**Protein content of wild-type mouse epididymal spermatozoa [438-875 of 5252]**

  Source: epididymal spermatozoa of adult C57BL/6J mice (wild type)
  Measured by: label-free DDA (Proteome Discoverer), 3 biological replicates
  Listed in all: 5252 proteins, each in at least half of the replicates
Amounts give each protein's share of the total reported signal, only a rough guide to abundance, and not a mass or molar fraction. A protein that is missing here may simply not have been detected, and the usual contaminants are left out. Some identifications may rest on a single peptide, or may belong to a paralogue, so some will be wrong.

Membrane metallo-endopeptidase-like 1 (Mmel1): 0.028%; NADH dehydrogenase [ubiquinone] 1 alpha subcomplex assembly factor 2 (Ndufaf2): 0.028%; Golgin subfamily A member 5 (Golga5): 0.028%; Proteasome subunit beta type-3 (Psmb3): 0.028%; NAD(P)(+)--arginine ADP-ribosyltransferase (Art3): 0.028%; A disintegrin and metallopeptidase domain 4 (Adam4): 0.028%; ATP-dependent 6-phosphofructokinase, muscle type (Pfkm): 0.027%; Annexin A5 (Anxa5): 0.027%; Armet protein (Manf): 0.027%; Neutral alpha-glucosidase AB (Ganab): 0.027%; Leukotriene A-4 hydrolase (Lta4h): 0.027%.
NADH dehydrogenase [ubiquinone] iron-sulfur protein 5 (Ndufs5): 0.027%; ADP/ATP translocase 2 (Slc25a5): 0.027%; Disintegrin and metalloproteinase domain-containing protein 1b (Adam1b): 0.027%; Insulin-like peptide INSL6 (Insl6): 0.027%; NADH dehydrogenase [ubiquinone] 1 beta subcomplex subunit 7 (Ndufb7): 0.027%; Dynein, axonemal, heavy chain 2 (Dnah2): 0.027%; Carboxypeptidase Q (Cpq): 0.027%; Kelch-like protein 10 (Klhl10): 0.027%; 26S proteasome non-ATPase regulatory subunit 4 (Psmd4): 0.027%; Filamin-A (Flna): 0.027%; Vimentin (Vim): 0.026%.
Vesicular integral-membrane protein VIP36 (Lman2): 0.026%; Golgi-associated RAB2B interactor protein 3 (Garin3): 0.026%; Phosphoglycerate mutase 1 (Pgam1): 0.026%; Na(+)/H(+) exchange regulatory cofactor NHE-RF1 (Nherf1): 0.026%; Delta-aminolevulinic acid dehydratase (Alad): 0.026%; Dehydrogenase/reductase SDR family member 1 (Dhrs1): 0.026%; GLIPR1-like protein 2 (Glipr1l2): 0.026%; Transforming protein RhoA (Rhoa): 0.026%; Lactotransferrin (Ltf): 0.026%; Glutathione S-transferase P 1 (Gstp1): 0.026%; Isocitrate dehydrogenase [NADP] cytoplasmic (Idh1): 0.026%.
Serine protease inhibitor Kazal-type 8 (Spink8): 0.026%; NADH dehydrogenase [ubiquinone] 1 alpha subcomplex subunit 12 (Ndufa12): 0.026%; Alanine aminotransferase 2 (Gpt2): 0.026%; Cilia- and flagella-associated protein 20 (Cfap20): 0.026%; Tektin-2 (Tekt2): 0.026%; Prostate and testis expressed protein 13 (Pate13): 0.025%; Alpha-1-antitrypsin 1-2 (Serpina1b): 0.025%; Ganglioside GM2 activator (Gm2a): 0.025%; Disintegrin and metalloproteinase domain-containing protein 2 (Adam2): 0.025%; Dynein axonemal heavy chain 12 (Dnah12): 0.025%; CD109 antigen (Cd109): 0.025%.
ATP-dependent Clp protease proteolytic subunit, mitochondrial (Clpp): 0.025%; Cytoplasmic dynein 1 heavy chain 1 (Dync1h1): 0.025%; Transketolase (Tkt): 0.025%; Calmodulin-2 (Calm2): 0.025%; Purine nucleoside phosphorylase (Pnp): 0.025%; Thimet oligopeptidase (Thop1): 0.024%; 2,4-dienoyl-CoA reductase [(3E)-enoyl-CoA-producing], mitochondrial (Decr1): 0.024%; Mitochondrial amidoxime reducing component 2 (Mtarc2): 0.024%; Tektin-4 (Tekt4): 0.024%; Dynein axonemal intermediate chain 2 (Dnai2): 0.024%; Plectin (Plec): 0.024%.
Inorganic pyrophosphatase 2, mitochondrial (Ppa2): 0.024%; NADH dehydrogenase [ubiquinone] 1 beta subcomplex subunit 4 (Ndufb4): 0.024%; Testis-expressed protein 29 (Tex29): 0.024%; Serine hydroxymethyltransferase, cytosolic (Shmt1): 0.024%; Protein arginine N-methyltransferase 5 (Prmt5): 0.024%; Very long-chain specific acyl-CoA dehydrogenase, mitochondrial (Acadvl): 0.024%; Protein phosphatase 4, regulatory subunit 1 (Ppp4r1): 0.024%; Glucosamine-6-phosphate deaminase 1 (Gnpda1): 0.024%; Deaminated glutathione amidase (Nit1): 0.024%; Membrane cofactor protein (Cd46): 0.024%; Insulin degrading enzyme (Ide): 0.024%.
Enoyl-[acyl-carrier-protein] reductase, mitochondrial (Mecr): 0.024%; E3 SUMO-protein ligase PIAS4 (Pias4): 0.024%; Serine/threonine-protein phosphatase 2B catalytic subunit gamma isoform (Ppp3cc): 0.024%; Cilia- and flagella-associated protein 52 (Cfap52): 0.024%; Carbonyl reductase [NADPH] 1 (Cbr1): 0.024%; Phosphatidylinositol transfer protein alpha isoform (Pitpna): 0.023%; Bifunctional glutamate/proline--tRNA ligase (Eprs1): 0.023%; Mucin 5, subtype B, tracheobronchial (Muc5b): 0.023%; Unconventional myosin-Ib (Myo1b): 0.023%; Mitochondrial carrier homolog 2 (Mtch2): 0.023%; Heat shock protein HSP 90-beta (Hsp90ab1): 0.023%.
Malate dehydrogenase, cytoplasmic (Mdh1): 0.023%; Tryptophan--tRNA ligase, cytoplasmic (Wars1): 0.023%; Fructose-bisphosphate aldolase (Aldoart1): 0.023%; Cysteine-rich protein 1 (Crip1): 0.023%; Dynein, axonemal, heavy chain 10 (Dnah10): 0.023%; Rab GDP dissociation inhibitor beta (Gdi2): 0.023%; FUN14 domain containing 2B (Fundc2b): 0.023%; NSFL1 cofactor p47 (Nsfl1c): 0.023%; Tektin-3 (Tekt3): 0.023%; Sulfhydryl oxidase 1 (Qsox1): 0.023%; Vesicle-associated membrane protein-associated protein A (Vapa): 0.023%.
Succinate dehydrogenase [ubiquinone] cytochrome b small subunit, mitochondrial (Sdhd): 0.023%; Testis-expressed protein 101 (Tex101): 0.023%; NAD-dependent malic enzyme, mitochondrial (Me2): 0.023%; Solute carrier family 22 member 21 (Slc22a21): 0.023%; Haloacid dehalogenase-like hydrolase domain-containing 5 (Hdhd5): 0.023%; sn-1-specific diacylglycerol lipase ABHD11 (Abhd11): 0.023%; Beta-galactosidase-1-like protein (Glb1l): 0.023%; Cilia- and flagella-associated protein 57 (Cfap57): 0.023%; Glutathione reductase, mitochondrial (Gsr): 0.022%; Annexin (Anxa6): 0.022%; Mitochondrial-processing peptidase subunit alpha (Pmpca): 0.022%.
Epimerase family protein SDR39U1 (Sdr39u1): 0.022%; D-beta-hydroxybutyrate dehydrogenase, mitochondrial (Bdh1): 0.022%; Radial spoke head protein 9 homolog (Rsph9): 0.022%; MICOS complex subunit MIC13 (Micos13): 0.022%; Protein NipSnap homolog 3B (Nipsnap3b): 0.022%; 14-3-3 protein epsilon (Ywhae): 0.022%; Erlin-2 (Erlin2): 0.022%; Nucleobindin-2 (Nucb2): 0.022%; Lamin-B1 (Lmnb1): 0.022%; Sperm microtubule inner protein 6 (SPMIP6): 0.022%; ATP synthase subunit s, mitochondrial (Dmac2l): 0.022%.
E3 ubiquitin-protein ligase HUWE1 (Huwe1): 0.021%; Ly6/PLAUR domain containing 11 (Lypd11): 0.021%; 85/88 kDa calcium-independent phospholipase A2 (Pla2g6): 0.021%; Membrane-spanning 4-domains, subfamily A, member 14 (Ms4a14): 0.021%; Non-selective voltage-gated ion channel VDAC3 (Vdac3): 0.021%; Acyl-CoA dehydrogenase family member 10 (Acad10): 0.021%; Glycogen phosphorylase, liver form (Pygl): 0.021%; NADH-cytochrome b5 reductase 3 (Cyb5r3): 0.021%; Transmembrane protein 190 (Tmem190): 0.021%; Bactericidal permeability-increasing protein (Bpi): 0.021%; Cytochrome c oxidase subunit 1 (Mtco1): 0.021%.
PGAP2-interacting protein (Cwh43): 0.021%; Small ribosomal subunit protein uS3 (Rps3): 0.021%; Alcohol dehydrogenase class-3 (Adh5): 0.021%; V-type proton ATPase subunit B, brain isoform (Atp6v1b2): 0.021%; 6-phosphogluconolactonase (Pgls): 0.021%; Synaptophysin-like protein 1 (Sypl1): 0.021%; Dol-P-Man:Man(7)GlcNAc(2)-PP-Dol alpha-1,6-mannosyltransferase (Alg12): 0.021%; S-formylglutathione hydrolase (Esd): 0.021%; Copper homeostasis protein cutC homolog (Cutc): 0.021%; Bleomycin hydrolase (Blmh): 0.021%; ADP-ribose glycohydrolase MACROD1 (Macrod1): 0.02%.
Golgi-resident adenosine 3',5'-bisphosphate 3'-phosphatase (Bpnt2): 0.02%; CKLF-like MARVEL transmembrane domain containing 2B (Cmtm2b): 0.02%; Transmembrane emp24 domain-containing protein 10 (Tmed10): 0.02%; Complement component 1 Q subcomponent-binding protein, mitochondrial (C1qbp): 0.02%; NADH dehydrogenase [ubiquinone] 1 alpha subcomplex subunit 11 (Ndufa11): 0.02%; Dolichyl-diphosphooligosaccharide--protein glycosyltransferase subunit 2 (Rpn2): 0.02%; Dynein axonemal intermediate chain 1 (Dnai1): 0.02%; Lon protease homolog, mitochondrial (Lonp1): 0.02%; Small ribosomal subunit protein uS13 (Rps18): 0.02%; Electron transfer flavoprotein-ubiquinone oxidoreductase, mitochondrial (Etfdh): 0.02%; Phenylalanine--tRNA ligase beta subunit (Farsb): 0.02%.
Protein angel homolog 2 (Angel2): 0.02%; Aspartate--tRNA ligase, cytoplasmic (Dars1): 0.02%; CKLF-like MARVEL transmembrane domain containing 2A (Cmtm2a): 0.02%; Fas-binding factor 1 (Fbf1): 0.02%; KUNITZ5 (Spint5): 0.02%; E3 ubiquitin-protein ligase PPP1R11 (Ppp1r11): 0.02%; Rho GDP-dissociation inhibitor 1 (Arhgdia): 0.02%; Dynein light chain roadblock-type 2 (Dynlrb2): 0.019%; Peroxiredoxin-2 (Prdx2): 0.019%; Isoaspartyl peptidase/L-asparaginase (Asrgl1): 0.019%; Electron transfer flavoprotein subunit beta (Etfb): 0.019%.
7-methylguanosine phosphate-specific 5'-nucleotidase (Nt5c3b): 0.019%; Pyridoxal-dependent decarboxylase domain-containing protein 1 (Pdxdc1): 0.019%; Pyruvate dehydrogenase phosphatase regulatory subunit, mitochondrial (Pdpr): 0.019%; UMP-CMP kinase (Cmpk1): 0.019%; Spectrin alpha, non-erythrocytic 1 (Sptan1): 0.019%; Cation channel sperm-associated targeting subunit tau (C2cd6): 0.019%; Vesicle-fusing ATPase (Nsf): 0.019%; Unconventional myosin-VI (Myo6): 0.019%; Hormone-sensitive lipase (Lipe): 0.019%; Tropomyosin 1, alpha (Tpm1): 0.019%; Sulfide:quinone oxidoreductase, mitochondrial (Sqor): 0.019%.
Diazepam-binding inhibitor-like 5 (Dbil5): 0.019%; Phosphoglycerate kinase 1 (Pgk1): 0.019%; Adenylate kinase 7 (Ak7): 0.019%; Casein kinase II subunit beta (Csnk2b): 0.019%; MICOS complex subunit Mic27 (Apool): 0.019%; 5-oxoprolinase (Oplah): 0.018%; Calponin-1 (Cnn1): 0.018%; Isocitrate dehydrogenase [NADP], mitochondrial (Idh2): 0.018%; Glycine dehydrogenase (decarboxylating), mitochondrial (Gldc): 0.018%; Isovaleryl-CoA dehydrogenase, mitochondrial (Ivd): 0.018%; Alpha-ketoglutarate dehydrogenase component 4 (Kgd4): 0.018%.
26S proteasome non-ATPase regulatory subunit 14 (Psmd14): 0.018%; Ubiquitin carboxyl-terminal hydrolase isozyme L5 (Uchl5): 0.018%; Haloacid dehalogenase-like hydrolase domain-containing protein 2 (Hdhd2): 0.018%; ATP synthase membrane subunit j (Atp5mj): 0.018%; Spermidine/spermine N(1)-acetyltransferase-like protein 1 (Satl1): 0.018%; 17beta-estradiol 17-dehydrogenase (Hsd17b10): 0.018%; Large ribosomal subunit protein eL6 (Rpl6): 0.018%; Glycerol kinase 2 (Gk2): 0.018%; Dolichyl-diphosphooligosaccharide--protein glycosyltransferase 48 kDa subunit (Ddost): 0.018%; Gelsolin (Gsn): 0.018%; Complement decay-accelerating factor, GPI-anchored (Cd55): 0.018%.
26S proteasome non-ATPase regulatory subunit 8 (Psmd8): 0.018%; NADH dehydrogenase [ubiquinone] 1 beta subcomplex subunit 10 (Ndufb10): 0.018%; Delta-1-pyrroline-5-carboxylate dehydrogenase, mitochondrial (Aldh4a1): 0.018%; Glycosylphosphatidylinositol anchored molecule like 2 (Gml2): 0.018%; Nucleoporin 210-like (Nup210l): 0.018%; Nuclear transport factor 2 (Nutf2): 0.018%; Ciliary microtubule inner protein 2A (Cimip2a): 0.018%; Large ribosomal subunit protein uL4 (Rpl4): 0.018%; Phosphoglucomutase-1 (Pgm1): 0.018%; Tubulin beta-4A chain (Tubb4a): 0.017%; NADH dehydrogenase [ubiquinone] iron-sulfur protein 6, mitochondrial (Ndufs6): 0.017%.
Arginine--tRNA ligase, cytoplasmic (Rars1): 0.017%; Peroxisomal bifunctional enzyme (Ehhadh): 0.017%; Sarcoplasmic/endoplasmic reticulum calcium ATPase 2 (Atp2a2): 0.017%; Single-stranded DNA-binding protein (Ssbp1): 0.017%; Inositol polyphosphate 1-phosphatase (Inpp1): 0.017%; NADH dehydrogenase [ubiquinone] 1 beta subcomplex subunit 5, mitochondrial (Ndufb5): 0.017%; Apolipoprotein A-I (Apoa1): 0.017%; phosphoenolpyruvate carboxykinase (GTP) (Pck2): 0.017%; Carnitine O-palmitoyltransferase 1, muscle isoform (Cpt1b): 0.017%; E3 ubiquitin-protein ligase UBR4 (Ubr4): 0.017%; Prolyl endopeptidase (Prep): 0.017%.
HscB iron-sulfur cluster co-chaperone (Hscb): 0.017%; Alcohol dehydrogenase 1 (Adh1): 0.017%; WAP four-disulfide core domain protein 6B (Wfdc6b): 0.017%; Small ribosomal subunit protein eS4 (Rps4x): 0.017%; Coiled coil domain containing 200 (Ccdc200): 0.017%; Dynein axonemal heavy chain 1 (Dnah1): 0.017%; NADH dehydrogenase [ubiquinone] iron-sulfur protein 8, mitochondrial (Ndufs8): 0.017%; Thymidylate kinase (Dtymk): 0.017%; Serine/threonine-protein kinase 33 (Stk33): 0.017%; Damage-control phosphatase ARMT1 (Armt1): 0.017%; Serine/threonine-protein phosphatase with EF-hands 1 (Ppef1): 0.017%.
Dehydrogenase/reductase SDR family member 7B (Dhrs7b): 0.017%; X-prolyl aminopeptidase (aminopeptidase P) 1, soluble (Xpnpep1): 0.017%; Prominin-2 (Prom2): 0.017%; Thioredoxin-dependent peroxide reductase, mitochondrial (Prdx3): 0.017%; Actin-like protein 7A (Actl7a): 0.017%; Dickkopf-like protein 1 (Dkkl1): 0.017%; Prostaglandin E synthase (Ptges): 0.016%; Radial spoke head 1 homolog (Rsph1): 0.016%; Large ribosomal subunit protein eL8 (Rpl7a): 0.016%; Endoplasmic reticulum-Golgi intermediate compartment protein (Ergic1): 0.016%; Syntaxin-12 (Stx12): 0.016%.
Ubiquitin carboxyl-terminal hydrolase 5 (Usp5): 0.016%; Calcineurin subunit B type 2 (Ppp3r2): 0.016%; Ornithine aminotransferase, mitochondrial (Oat): 0.016%; Dynein axonemal intermediate chain 3 (Dnai3): 0.016%; NADH dehydrogenase [ubiquinone] 1 alpha subcomplex subunit 7 (Ndufa7): 0.016%; long-chain-fatty-acid--CoA ligase (Acsbg3): 0.016%; Heat shock 70 kDa protein 4 (Hspa4): 0.016%; Hydroxyacylglutathione hydrolase, mitochondrial (Hagh): 0.016%; Dynein light chain Tctex-type protein 2 (Dynlt2): 0.016%; Disintegrin and metalloproteinase domain-containing protein 24 (Adam24): 0.016%; Mitochondria-eating protein (Spata18): 0.016%.
Large ribosomal subunit protein uL18 (Rpl5): 0.016%; Nuclear pore complex protein Nup54 (Nup54): 0.016%; Immunoglobulin-binding protein 1b (Igbp1b): 0.016%; Translationally-controlled tumor protein (Tpt1): 0.016%; Aspartate aminotransferase, cytoplasmic (Got1): 0.015%; NADH dehydrogenase [ubiquinone] flavoprotein 2, mitochondrial (Ndufv2): 0.015%; Annexin A13 (Anxa13): 0.015%; C4b-binding protein (C4bpa): 0.015%; Syntaxin-binding protein 2 (Stxbp2): 0.015%; Disintegrin and metalloproteinase domain-containing protein 7 (Adam7): 0.015%; Secretory carrier-associated membrane protein 1 (Scamp1): 0.015%.
NADH dehydrogenase [ubiquinone] 1 alpha subcomplex subunit 6 (Ndufa6): 0.015%; Nuclear pore complex protein Nup93 (Nup93): 0.015%; Cofilin-1 (Cfl1): 0.015%; Heterogeneous nuclear ribonucleoprotein A3 (Hnrnpa3): 0.015%; Probable serine carboxypeptidase CPVL (Cpvl): 0.015%; Small ribosomal subunit protein uS2 (Rpsa): 0.015%; Heterogeneous nuclear ribonucleoproteins A2/B1 (Hnrnpa2b1): 0.015%; Coiled-coil domain-containing protein 63 (Ccdc63): 0.015%; Heme oxygenase 2 (Hmox2): 0.015%; B-cell receptor-associated protein 31 (Bcap31): 0.015%; Calaxin (Clxn): 0.015%.
NIF3-like protein 1 (Nif3l1): 0.015%; Small ribosomal subunit protein eS19 (Rps19): 0.015%; V-type proton ATPase subunit E 2 (Atp6v1e2): 0.015%; Creatine kinase B-type (Ckb): 0.015%; Glucosidase 2 subunit beta (Prkcsh): 0.015%; Glycosaminoglycan xylosylkinase (Fam20b): 0.015%; Protein HTATIP2 (Htatip2): 0.015%; Lysosomal alpha-mannosidase (Man2b1): 0.015%; Glyoxalase domain-containing protein 4 (Glod4): 0.015%; AU RNA binding protein/enoyl-coenzyme A hydratase (Auh): 0.015%; GrpE protein homolog 1, mitochondrial (Grpel1): 0.015%.
Protein-L-isoaspartate O-methyltransferase (Pcmt1): 0.015%; Nucleoside diphosphate kinase A (Nme1): 0.014%; Outer dense fiber protein 1 (Odf1): 0.014%; Dynein axonemal light chain 1 (Dnal1): 0.014%; Reticulocalbin-1 (Rcn1): 0.014%; ADP-ribosylation factor 3 (Arf3): 0.014%; 3'(2'),5'-bisphosphate nucleotidase 1 (Bpnt1): 0.014%; Large ribosomal subunit protein uL3 (Rpl3): 0.014%; Peptidyl-prolyl cis-trans isomerase FKBP2 (Fkbp2): 0.014%; Serine (or cysteine) peptidase inhibitor, clade A, member 1C (Serpina1c): 0.014%; DNA damage-binding protein 1 (Ddb1): 0.014%.
Serine hydrolase BPHL (Bphl): 0.014%; B box and SPRY domain-containing protein (Bspry): 0.014%; Cytoskeleton-associated protein 4 (Ckap4): 0.014%; Very-long-chain enoyl-CoA reductase (Tecr): 0.014%; Heterogeneous nuclear ribonucleoprotein U (Hnrnpu): 0.014%; Elongation factor Tu, mitochondrial (Tufm): 0.014%; BAG family molecular chaperone regulator 5 (Bag5): 0.014%; Cytosolic non-specific dipeptidase (Cndp2): 0.014%; NADH dehydrogenase [ubiquinone] 1 alpha subcomplex subunit 5 (Ndufa5): 0.014%; AP-2 complex subunit beta (Ap2b1): 0.014%; Protein misato homolog 1 (Msto1): 0.014%.
Calcium/calmodulin-dependent protein kinase IV (Camk4): 0.014%; BAG family molecular chaperone regulator 1 (Bag1): 0.014%; Hemopexin (Hpx): 0.014%; High affinity cAMP-specific and IBMX-insensitive 3',5'-cyclic phosphodiesterase 8A (Pde8a): 0.014%; Beta-defensin (Defb28): 0.014%; 14 kDa phosphohistidine phosphatase (Phpt1): 0.014%; Beta-defensin 11 (Defb11): 0.014%; Ribosomal protein (Rpl10a): 0.014%; Phosphoribosyl pyrophosphate synthase-associated protein 2 (Prpsap2): 0.014%; Prenylcysteine oxidase 1 (Pcyox1): 0.013%; Ras-related protein Rab-5C (Rab5c): 0.013%.
Transmembrane protein 177 (Tmem177): 0.013%; Serine/threonine-protein phosphatase PGAM5, mitochondrial (Pgam5): 0.013%; Aldo-keto reductase family 1 member A1 (Akr1a1): 0.013%; Sperm surface protein Sp17 (Spa17): 0.013%; Broad substrate specificity ATP-binding cassette transporter ABCG2 (Abcg2): 0.013%; Small ribosomal subunit protein RACK1 (Rack1): 0.013%; F-actin-capping protein subunit alpha-1 (Capza1): 0.013%; Acylamino-acid-releasing enzyme (Apeh): 0.013%; Myoferlin (Myof): 0.013%; Filamin-B (Flnb): 0.013%; Prostaglandin reductase 2 (Ptgr2): 0.013%.
Delta(3,5)-Delta(2,4)-dienoyl-CoA isomerase, mitochondrial (Ech1): 0.013%; Prostaglandin E synthase 2 (Ptges2): 0.013%; A disintegrin and metallopeptidase domain 3 (Adam3): 0.013%; Large ribosomal subunit protein uL10 (Rplp0): 0.013%; NADH dehydrogenase [ubiquinone] 1 alpha subcomplex subunit 2 (Ndufa2): 0.013%; Mitochondrial 2-oxoglutarate/malate carrier protein (Slc25a11): 0.013%; ribose-phosphate diphosphokinase (Prps1l1): 0.013%; Serine/threonine-protein phosphatase 2A catalytic subunit beta isoform (Ppp2cb): 0.013%; Cell cycle control protein 50A (Tmem30a): 0.013%; Protein phosphatase 1 regulatory subunit 14 (Ppp1r14bl): 0.013%; Tubulin alpha-1C chain (Tuba1c): 0.013%.
Carboxypeptidase A5 (Cpa5): 0.013%; Alpha-actinin-4 (Actn4): 0.013%; Epididymal secretory glutathione peroxidase (Gpx5): 0.013%; Golgi apparatus protein 1 (Glg1): 0.013%; glycerol kinase (Gykl1): 0.013%; Neurolysin, mitochondrial (Nln): 0.013%; Large ribosomal subunit protein uL30 (Rpl7): 0.013%; Small ribosomal subunit protein uS5 (Rps2): 0.013%; Succinate dehydrogenase cytochrome b560 subunit, mitochondrial (Sdhc): 0.013%; Lysophosphatidylserine lipase ABHD12 (Abhd12): 0.013%; Myosin light chain kinase, smooth muscle (Mylk): 0.013%.
Acylphosphatase (Acyp1): 0.013%; C-type lectin domain family 2, member m (Clec2m): 0.013%; E3 ubiquitin-protein ligase CHIP (Stub1): 0.013%; Target of myb1 trafficking protein (Tom1): 0.013%; Protein deacetylase HDAC6 (Hdac6): 0.013%; E3 ubiquitin-protein ligase ARIH1 (Arih1): 0.013%; Peroxisomal acyl-coenzyme A oxidase 1 (Acox1): 0.013%; Alpha-N-acetylgalactosaminidase (Naga): 0.012%; Scinderin (Scin): 0.012%; Stabilizer of axonemal microtubules 1 (Saxo1): 0.012%; D-dopachrome decarboxylase (Ddt): 0.012%.
Small ribosomal subunit protein eS1 (Rps3a): 0.012%; Peroxiredoxin-like 2A (Prxl2a): 0.012%; Vinculin (Vcl): 0.012%; Peroxisomal multifunctional enzyme type 2 (Hsd17b4): 0.012%; Cation channel sperm-associated protein 4 (Catsper4): 0.012%; Golgin B1 (Golgb1): 0.012%; Talin-1 (Tln1): 0.012%; Cysteine desulfurase (Nfs1): 0.012%; Mitochondrial-processing peptidase subunit beta (Pmpcb): 0.012%; ATP-citrate synthase (Acly): 0.012%; Propionyl-CoA carboxylase alpha chain, mitochondrial (Pcca): 0.012%.
Ropporin-1-like protein (Ropn1l): 0.012%; Nucleoporin NUP188 (Nup188): 0.012%; Eukaryotic translation initiation factor 3 subunit A (Eif3a): 0.012%; GTP:AMP phosphotransferase AK3, mitochondrial (Ak3): 0.012%; Protein Niban 1 (Niban1): 0.012%; Ubiquitin carboxyl-terminal hydrolase (Usp4): 0.012%; Proliferation-associated protein 2G4 (Pa2g4): 0.012%; Histone H1.2 (H1-2): 0.012%; Peroxisomal acyl-coenzyme A oxidase 3 (Acox3): 0.012%; Cystatin-C (Cst3): 0.012%; WD repeat-containing protein 1 (Wdr1): 0.012%.
Cation channel sperm-associated auxiliary subunit gamma 2 (Catsperg2): 0.012%; NADPH--cytochrome P450 reductase (Por): 0.012%; Malonyl-CoA decarboxylase, mitochondrial (Mlycd): 0.011%; Coiled-coil domain-containing protein 183 (Ccdc183): 0.011%; RAB1A, member RAS oncogene family (Rab1a): 0.011%; Mitochondrial import inner membrane translocase subunit TIM16 (Pam16): 0.011%; Endoplasmic reticulum resident protein 29 (Erp29): 0.011%; Coatomer subunit beta' (Copb2): 0.011%; Large ribosomal subunit protein uL11 (Rpl12): 0.011%; Sortilin (Sort1): 0.011%; Cytoplasmic aconitate hydratase (Aco1): 0.011%.
Leucine-rich repeat-containing protein 23 (Lrrc23): 0.011%; Long-chain specific acyl-CoA dehydrogenase, mitochondrial (Acadl): 0.011%; Hyaluronan synthase 1 (Has1): 0.011%; Nicotinamide phosphoribosyltransferase (Nampt): 0.011%; Thioredoxin 2 (Txn2): 0.011%; Phosphatidate cytidylyltransferase, mitochondrial (Tamm41): 0.011%; Sorting and assembly machinery component 50 homolog (Samm50): 0.011%; Lanosterol 14-alpha demethylase (Cyp51a1): 0.011%; Destrin (Dstn): 0.011%; Small ribosomal subunit protein eS28 (Rps28): 0.011%; Glucose-6-phosphate 1-dehydrogenase X (G6pdx): 0.011%.
Succinate--CoA ligase [GDP-forming] subunit beta, mitochondrial (Suclg2): 0.011%; Cilia- and flagella-associated protein 58 (Cfap58): 0.011%; Long-chain-fatty-acid--CoA ligase 6 (Acsl6): 0.011%; Xaa-Pro aminopeptidase 3 (Xpnpep3): 0.011%; Atlastin-3 (Atl3): 0.011%; Annexin A1 (Anxa1): 0.011%; Leucine-rich PPR motif-containing protein, mitochondrial (Lrpprc): 0.011%; Nucleoprotein TPR (Tpr): 0.011%; Serine (or cysteine) peptidase inhibitor, clade A, member 3K (Serpina3k): 0.011%; Eukaryotic initiation factor 4A-I (Eif4a1): 0.011%; thioredoxin-disulfide reductase (Txnrd2): 0.011%.
Adenylyl cyclase-associated protein 1 (Cap1): 0.011%; Epidermal growth factor receptor substrate 15-like 1 (Eps15l1): 0.011%; Importin-5 (Ipo5): 0.011%; NAD(+) kinase (Nadk2): 0.011%; Cystathionine beta-synthase (Cbs): 0.011%; Coiled-coil domain containing 136 (Ccdc136): 0.011%; EFR3 homolog A (Efr3a): 0.011%; Tetratricopeptide repeat domain 39D (Ttc39d): 0.011%; Prominin 1 (Prom1): 0.011%; OCIA domain-containing protein 1 (Ociad1): 0.011%; Sterol-4-alpha-carboxylate 3-dehydrogenase, decarboxylating (Nsdhl): 0.011%.
Glycogen synthase kinase-3 alpha (Gsk3a): 0.011%; Ubiquitin conjugation factor E4 (Ube4a): 0.01%; Transmembrane and coiled-coil domains 2 (Tmco2): 0.01%; Glutathione S-transferase Mu 7 (Gstm7): 0.01%; Beta-galactosidase (Glb1l2): 0.01%; Beta-defensin (Defb30): 0.01%; Probable threonine protease PRSS50 (Prss50): 0.01%; DIS3-like exonuclease 2 (Dis3l2): 0.01%; WAP four-disulfide core domain protein 15A (Wfdc15a): 0.01%; Serine--tRNA ligase, cytoplasmic (Sars1): 0.01%; ATP synthase F(0) complex subunit 8 (Mtatp8): 0.01%.
Golgi associated RAB2 interactor family member 5B (Garin5b): 0.01%; Tektin-like protein 1 (Tektl1): 0.01%; WD repeat domain 64 (Wdr64): 0.01%; Aminomethyltransferase, mitochondrial (Amt): 0.01%; Cytochrome b5 (Cyb5a): 0.01%; NADH dehydrogenase [ubiquinone] 1 alpha subcomplex subunit 3 (Ndufa3): 0.01%; Receptor expression-enhancing protein 6 (Reep6): 0.01%; Mitochondrial 2-oxodicarboxylate carrier (Slc25a21): 0.01%; Radial spoke head protein 3 homolog B (Rsph3b): 0.01%.